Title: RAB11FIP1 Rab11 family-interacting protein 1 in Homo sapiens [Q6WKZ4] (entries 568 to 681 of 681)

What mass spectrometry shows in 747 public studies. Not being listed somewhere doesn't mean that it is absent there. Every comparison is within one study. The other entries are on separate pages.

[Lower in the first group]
- in vitro stimulated primary human T cells; chronic vs acute stimulation at day 8: 1.7-fold (n=3)
- human T47D breast cancer cells treated with siRNA; RCP siRNA vs control siRNA, both FGF10-stimulated: quantified only in siControl FGF10 (n=3)

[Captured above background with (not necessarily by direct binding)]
- streptavidin pull-downs from human 16HBE bronchial epithelial cells; CAR-BirA BioID vs control construct: 59-fold (n=4)
- streptavidin pull-downs of biotinylated proteins from CD9-knockout human A549 lung epithelial cells; CD9-TurboID vs cytosolic TurboID, 30 min biotin: 3.7-fold (n=3)
- streptavidin pull-downs of biotinylated proteins from CD9-knockout human A549 lung epithelial cells; CD9-TurboID vs cytosolic TurboID, 60 min biotin: 6.2-fold (n=3)
- streptavidin pull-downs of biotinylated proteins from CD9-knockout human A549 lung epithelial cells; CD9-TurboID vs cytosolic TurboID, 240 min biotin: 19-fold (n=3)
- streptavidin pull-downs of biotinylated proteins from human ARPE-19 cells stably expressing BirA* fusions; TMEM98-BirA* pull-down vs BirA* alone: 2.9-fold (n=3)
- immunoprecipitates from human chronic lymphocytic leukemia cells vs immunoprecipitates from human B-cell lysates; TCL1A antibody pull-down vs IgG isotype control: quantified only in CLL TCL1A IP (n=3)
- streptavidin pull-downs from human cells expressing miniTurbo-OPTN-GFP; biotin labeling vs no biotin, both after bafilomycin A1 pretreatment: 4.7-fold (n=4)
- anti-HA pull-downs from human cultured cells arrested in mitosis with nocodazole and treated with BI-2536; PLK1-3HA pull-down vs control pull-down: 16-fold (n=6)
- BioID streptavidin pull-downs from human HEK293 cells; AXL-BirA-HA pull-down vs BirA-HA alone, both stimulated with GAS6: quantified only in AXL bait GAS6 (n=3)
- streptavidin pull-downs of biotinylated proteins from human HEK293 cells; TurboID-CFTR WT pull-down vs non-transfected cells: quantified only in TurboID-CFTR WT (n=4)
- GFP-Trap pull-downs from human HEK293 cells overexpressing EGFP-tagged constructs; EGFP-MAST1 truncation mast27 pull-down vs EGFP alone: 13-fold (n=3)
- GFP-Trap pull-downs from human HEK293 cells overexpressing EGFP-tagged constructs; EGFP-MAST1 truncation mast116 pull-down vs EGFP alone: 13-fold (n=3)
- GFP-Trap pull-downs from human HEK293 cells overexpressing EGFP-tagged constructs; EGFP-MAST1 truncation mast168 pull-down vs EGFP alone: 12-fold (n=3)
- human 293T cells expressing APEX2 alone or APEX2-tagged ER exit site components; APEX2-SEC13 vs APEX2 alone, in TECPR2 mutant cells: quantified only in MUT SEC13 (n=4)
- human 293T cells expressing APEX2 alone or APEX2-tagged ER exit site components; APEX2-SEC31A vs APEX2 alone, in TECPR2 mutant cells: quantified only in MUT SEC31A (n=4)
- streptavidin pull-downs from human HEK293T cells; miniTurbo-CSNK1G1 (30 min biotin) vs miniTurbo-V5 alone (60 min biotin): quantified only in CK1γ1 bait (n=3)
- streptavidin pull-downs from human HEK293T cells; miniTurbo-CSNK1G2 (30 min biotin) vs miniTurbo-V5 alone (60 min biotin): quantified only in CK1γ2 bait (n=3)
- streptavidin pull-downs from human HEK293T cells; miniTurbo-CSNK1G3 (30 min biotin) vs miniTurbo-V5 alone (60 min biotin): quantified only in CK1γ3 bait (n=3)
- streptavidin pull-downs from human HEK293 T-REx cells expressing BirA*-FLAG fusions, induced with tetracycline and treated with biotin; EPHA2-BirA*-FLAG BioID vs YFP-BirA*-FLAG control: 5.3-fold (n=3)
- streptavidin pull-downs of biotinylated proteins from human Jurkat T cells; Kv1.3-TurboID fusion pull-down vs non-TurboID control pull-down: quantified only in Kv1.3-TurboID (n=3)
- streptavidin pull-downs of biotinylated proteins from human MRC-5/hTERT lung fibroblasts expressing TurboID fusions; IFNAR1-TurboID vs Lyn11-GFP-TurboID, no IFN-α2: 4.5-fold (n=2)
- streptavidin pull-downs of biotinylated proteins from human MRC-5/hTERT lung fibroblasts expressing TurboID fusions; IFNAR1-TurboID vs Lyn11-GFP-TurboID, both with IFN-α2 for 20 min: 13-fold (n=3)
- streptavidin pull-downs of biotinylated proteins from human MRC-5/hTERT lung fibroblasts expressing TurboID fusions; IFNAR1-TurboID vs Lyn11-GFP-TurboID, both with IFN-α2 for 60 min: 6-fold (n=3)
- pull-downs from nuclear and chromatin lysates of human THP-1 cells; CDK11 pull-down vs rabbit IgG, DMSO-treated cells: quantified only in CDK11 DMSO (n=3)

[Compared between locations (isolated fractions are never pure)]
- Homo sapiens A549 cells; late vs early endosomes, infected without amphotericin B: 3.5-fold lower (n=3)
- Homo sapiens; primary adipocytes vs stromal vascular fraction: 2.3-fold lower (n=7)
- laser-microdissected epithelial cells from human fallopian tube lesions and high-grade serous carcinoma; FOXJ1-positive vs FOXJ1-negative epithelium: 1.6-fold higher (n=25)
- laser-capture microdissected formalin-fixed lung tissue from humans; fibroblastic foci vs IPF alveoli: 1.7-fold lower (n=12)
- Homo sapiens; fibroblasts vs iPSCs: 2.7-fold lower (n=3)
- Homo sapiens; foreskin fibroblasts vs H9 embryonic stem cells: 1.5-fold lower (n=3)
- Homo sapiens; foreskin fibroblasts vs HS980 embryonic stem cells: 1.3-fold lower (n=3)
- Homo sapiens; immortalized HCMEC/D3 cells vs primary HBMVEC: 4.2-fold higher (n=3)
- human HEK293T cells expressing cleavable epitope-tagged REEP5; microsomes vs cell lysate: 3.4-fold higher (n=3)
- human HEK293T cells expressing cleavable epitope-tagged SEC61b; microsomes vs cell lysate: 2.9-fold higher (n=3)
- Homo sapiens; HepG2 cells vs PH5CH hepatocytes: 3.3-fold lower (n=3)
- Homo sapiens; HLE cells vs PH5CH hepatocytes: 8.8-fold lower (n=3)
- Homo sapiens; regulatory T cells vs conventional CD4+ T cells: 4.2-fold higher (n=3)
- Homo sapiens; fibroblast-like synoviocytes vs mesenchymal stromal cells: 2.9-fold lower (n=5)

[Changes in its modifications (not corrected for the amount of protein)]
- K1278 acetylation (Q6WKZ4): human HAP1 cells; HDAC3 knockout with catalytically inactive HDAC3 vs wild type: 1.5-fold higher (n=3)
- S156 phosphorylation (Q6WKZ4): human BL-2 Burkitt lymphoma cells; 30 min anti-IgM stimulation vs unstimulated, both with DMSO solvent: 1.4-fold lower (n=2)
- S202 phosphorylation (Q6WKZ4): human NCI-H358 lung cancer cells; MRTX1257 (24 h) vs DMSO: 1.3-fold higher (n=4)
- S202 phosphorylation (Q6WKZ4): human NCI-H358 lung cancer cells; MRTX1257 (72 h) vs DMSO: 1.5-fold higher (n=4)
- S202 phosphorylation (Q6WKZ4): human Jurkat T cells; activation for 6 h vs unstimulated: 2.2-fold higher (n=3)
- S202 phosphorylation (Q6WKZ4): orthotopic xenograft tumours of human HPAF-II pancreatic cancer cells in NSG mice; ETC-159 (56 h) vs vehicle: 1.6-fold higher (n=5)
- S232 phosphorylation (Q6WKZ4): human HepG2 cells; 10% serum (10 min) vs untreated: 56-fold lower (n=4)
- S234 phosphorylation (Q6WKZ4): human BL-2 Burkitt lymphoma cells; 30 min anti-IgM stimulation vs unstimulated, both with DMSO solvent: 1.6-fold lower (n=2)
- S234 phosphorylation (Q6WKZ4): human cardiac myocytes (HCM) in culture; 10% serum (10 min) vs untreated: 1.5-fold lower (n=4)
- S234 phosphorylation (Q6WKZ4): primary human monocyte-derived macrophages differentiated in vitro from blood CD14+ monocytes; M2a (M-CSF, then IL-4 and IL-13) vs M1 (GM-CSF, then LPS and IFN-γ): 9.7-fold higher (n=4)
- S234 phosphorylation (Q6WKZ4): human OE19 oesophageal adenocarcinoma cells; lapatinib (24 h) vs DMSO: 1.7-fold higher (n=3)
- S280 phosphorylation (Q6WKZ4): human PANC-1 pancreatic carcinoma cells; vvDD-IL2 vaccinia virus infection vs mock: 1.5-fold higher (n=4)
- S280 phosphorylation (Q6WKZ4): human retinal pigment epithelial cells; okadaic acid vs untreated: 2.3-fold higher (n=3)
- S280 phosphorylation (Q6WKZ4): human RPE1 epithelial cells; DYRK1B-SFB overexpression (doxycycline, 36 h) vs DYRK1B control line: 2.1-fold higher (n=2)
- S280 phosphorylation (Q6WKZ4): human pluripotent stem cells differentiating into cerebral organoids; 4 days vs 0 min of differentiation: 1.7-fold lower (n=4)
- S280 phosphorylation (Q6WKZ4): human SW-480 colorectal adenocarcinoma cells; LB-100 (4 µM, 12 h) vs untreated: 1.8-fold higher (n=4)
- S300 phosphorylation (Q6WKZ4): human BL-2 Burkitt lymphoma cells; 30 min anti-IgM stimulation vs unstimulated, both with DMSO solvent: 1.6-fold higher (n=2)
- S300 phosphorylation (Q6WKZ4): human PANC-1 pancreatic carcinoma cells; vvDD-IL2 vaccinia virus infection vs mock: 1.7-fold higher (n=4)
- S315 phosphorylation (Q6WKZ4): human DLD-1 cells; 10% serum (10 min) vs untreated: 2.4-fold lower (n=4)
- S339 phosphorylation (Q6WKZ4): FACS-sorted erythroid cells from in vitro differentiation of human CD34+ hematopoietic stem and progenitor cells; orthochromatic stage vs polychromatophilic stage: 3.5-fold lower (n=4)
- S339 phosphorylation (Q6WKZ4): human NCI-H358 lung cancer cells; MRTX1257 (72 h) vs DMSO: 1.9-fold higher (n=4)
- S339 phosphorylation (Q6WKZ4): human OVCAR5 ovarian cancer cells; cisplatin for 24 h vs untreated, V5 control cells: 2.1-fold lower (n=4)
- S339 phosphorylation (Q6WKZ4): human SW837 colorectal cancer cells; MRTX1257 (24 h) vs DMSO: 1.7-fold higher (n=4)
- S339 phosphorylation (Q6WKZ4): human SW837 colorectal cancer cells; MRTX1257 (72 h) vs DMSO: 3.6-fold higher (n=4)
- S342 phosphorylation (Q6WKZ4): human MIA PaCa-2 pancreatic cancer cells; MRTX1257 (24 h) vs DMSO: 2.3-fold higher (n=4)
- S343 phosphorylation (Q6WKZ4): human HEK293 cells; 14H SGK inhibitor vs DMSO, both with IGF1: 1.5-fold higher (n=3)
- S343 phosphorylation (Q6WKZ4): human OVCAR5 ovarian cancer cells; cisplatin for 24 h vs untreated, V5 control cells: quantified only in V5 cisplatin 24h (n=4)
- S343 phosphorylation (Q6WKZ4): human SW837 colorectal cancer cells; MRTX1257 (72 h) vs DMSO: 2.3-fold higher (n=4)
- S345 phosphorylation (Q6WKZ4): human NCI-H358 lung cancer cells; MRTX1257 (24 h) vs DMSO: 1.4-fold higher (n=4)
- S345 phosphorylation (Q6WKZ4): human SW837 colorectal cancer cells; MRTX1257 (24 h) vs DMSO: 2.4-fold higher (n=4)
- S356 phosphorylation (Q6WKZ4): human DLD-1 cells; 10% serum (10 min) vs untreated: 3.7-fold higher (n=4)
- S356 phosphorylation (Q6WKZ4): human ML-1 cells; 10% serum (10 min) vs untreated: 34-fold higher (n=4)
- S389 phosphorylation (Q6WKZ4): human BL-2 Burkitt lymphoma cells; 30 min anti-IgM stimulation vs unstimulated, both with DMSO solvent: 3.2-fold higher (n=2)
- S434 phosphorylation (Q6WKZ4): human RPE1 epithelial cells; DYRK1B-SFB overexpression (doxycycline, 36 h) vs DYRK1B control line: 1.7-fold higher (n=2)
- S435 phosphorylation (Q6WKZ4): human cardiac myocytes (HCM) in culture; 10% serum (10 min) vs untreated: 1.8-fold lower (n=4)
- S435 phosphorylation (Q6WKZ4): human primary CD8+ T cells; prostaglandin E2 vs untreated: 1.8-fold lower (n=5)
- S435 phosphorylation (Q6WKZ4): human HCT116 cells; Salmonella infection (30 min) vs uninfected: 1.5-fold higher (n=3)
- S435 phosphorylation (Q6WKZ4): human hepatocellular carcinoma cells, phosphopeptide-enriched; glucagon vs vehicle: 12-fold higher (n=4)
- S435 phosphorylation (Q6WKZ4): human RPE-1 retinal pigment epithelial cells; kinase-dead DYRK1A(K188R)-SFB vs wild-type DYRK1A-SFB overexpression: 1.4-fold higher (n=4)
- S435 phosphorylation (Q6WKZ4): differentiated human SGBS adipocytes at day 12; 2 µM rosiglitazone vs solvent control: quantified only in solvent (n=4)
- S435 phosphorylation (Q6WKZ4): differentiated human SGBS adipocytes at day 12 vs human SGBS preadipocytes; differentiated adipocytes (solvent) vs preadipocytes: 5.6-fold lower (n=4)
- S435 phosphorylation (Q6WKZ4): human pluripotent stem cells differentiating into cerebral organoids; 4 days vs 0 min of differentiation: 2.5-fold higher (n=4)
- S435 phosphorylation (Q6WKZ4): human pluripotent stem cells differentiating into cerebral organoids; 8 days vs 0 min of differentiation: 2.4-fold higher (n=4)
- S435 phosphorylation (Q6WKZ4): human SU-DHL-4 cells; additional 10% serum (10 min) vs untreated: 1.5-fold lower (n=4)
- S435 phosphorylation (Q6WKZ4): human SW-480 colorectal adenocarcinoma cells; LB-100 (4 µM, 12 h) vs untreated: 3.5-fold higher (n=4)
- S438 phosphorylation (Q6WKZ4): human ML-1 cells; 10% serum (10 min) vs untreated: 2.4-fold lower (n=4)
- S496 phosphorylation (Q6WKZ4): human Jurkat T cells; activation for 15 min vs unstimulated: 1.9-fold lower (n=3)
- S496 phosphorylation (Q6WKZ4): human Jurkat T cells; activation for 18 h vs unstimulated: 1.8-fold lower (n=3)
- S496 phosphorylation (Q6WKZ4): human SW837 colorectal cancer cells; MRTX1257 (72 h) vs DMSO: 1.3-fold higher (n=4)
- S500 phosphorylation (Q6WKZ4): human NCI-H358 lung cancer cells; MRTX1257 (72 h) vs DMSO: 1.6-fold higher (n=4)
- S501 phosphorylation (Q6WKZ4): human NCI-H358 lung cancer cells; MRTX1257 (72 h) vs DMSO: 1.7-fold higher (n=4)
- S528 phosphorylation (Q6WKZ4): human HCT116 cells; Salmonella infection (30 min) vs uninfected: 1.6-fold lower (n=3)
- S528 phosphorylation (Q6WKZ4): human HCT116 cells; Salmonella infection for 2 h vs 30 min: 1.5-fold higher (n=3)
- S529 phosphorylation (Q6WKZ4): human NCI-H358 lung cancer cells; MRTX1257 (72 h) vs DMSO: 1.4-fold higher (n=4)
- S529 phosphorylation (Q6WKZ4): human HEK293 cells; 14H SGK inhibitor vs DMSO, both with IGF1: 4.2-fold lower (n=3)
- S529 phosphorylation (Q6WKZ4): human MIA PaCa-2 pancreatic cancer cells; MRTX1257 (24 h) vs DMSO: 1.4-fold lower (n=4)
- S529 phosphorylation (Q6WKZ4): human MIA PaCa-2 cells; 10% serum (10 min) vs untreated: 2.8-fold lower (n=4)
- S529 phosphorylation (Q6WKZ4): human ML-1 cells; 10% serum (10 min) vs untreated: 1.5-fold lower (n=4)
- S529 phosphorylation (Q6WKZ4): human skin-derived mast cells cultured from skin; SCF (8 min) vs untreated: 2.6-fold lower (n=3)
- S529 phosphorylation (Q6WKZ4): human skin-derived mast cells cultured from skin; SCF (30 min) vs untreated: 1.9-fold lower (n=3)
- S529 phosphorylation (Q6WKZ4): human skin-derived mast cells cultured from foreskin tissue; SCF (8 min) vs untreated: 2.6-fold lower (n=3)
- S529 phosphorylation (Q6WKZ4): human skin-derived mast cells cultured from foreskin tissue; SCF (30 min) vs untreated: 1.9-fold lower (n=3)
- S545 phosphorylation (Q6WKZ4): human MIA PaCa-2 pancreatic cancer cells; MRTX1257 (24 h) vs DMSO: 1.6-fold lower (n=4)
- S545 phosphorylation (Q6WKZ4): human OVCAR5 ovarian cancer cells; cisplatin for 24 h vs untreated, V5-CT45 cells: 2.7-fold lower (n=4)
- S545 phosphorylation (Q6WKZ4): human pancreatic ductal adenocarcinoma cells; copanlisib (24 h) vs vehicle control (24 h): 1.7-fold lower (n=3)
- S545 phosphorylation (Q6WKZ4): human pancreatic ductal adenocarcinoma cells; copanlisib plus subasumstat (24 h) vs vehicle control (24 h): 1.7-fold lower (n=3)
- S545 phosphorylation (Q6WKZ4): human pluripotent stem cells differentiating into cerebral organoids; 8 days vs 0 min of differentiation: 1.5-fold lower (n=4)
- S660 phosphorylation (Q6WKZ4): human BT-474 cells; 10% serum (10 min) vs untreated: 6.3-fold lower (n=4)
- S739 phosphorylation (Q6WKZ4): human ML-1 cells; 10% serum (10 min) vs untreated: 4.1-fold higher (n=4)
- S758 phosphorylation (Q6WKZ4): human ACHN kidney cancer cells with RICTOR shRNA vs human ACHN kidney cancer cells with scrambled shRNA; RICTOR shRNA vs scrambled shRNA, both after ionizing irradiation: 3.1-fold higher (n=4)
- S967 phosphorylation (Q6WKZ4): human ML-1 cells; 10% serum (10 min) vs untreated: 2.2-fold lower (n=4)
- T188 phosphorylation (Q6WKZ4): human OVCAR-8 ovarian cancer cells; brigatinib (2.5 µM, 24 h) vs untreated: 1.7-fold higher (n=3)
- T229 phosphorylation (Q6WKZ4): human A549 cells; HBSS starvation (1 h) vs fed DMEM: 2.4-fold lower (n=6)
- T292 phosphorylation (Q6WKZ4): human ML-1 cells; 10% serum (10 min) vs untreated: 1.9-fold higher (n=4)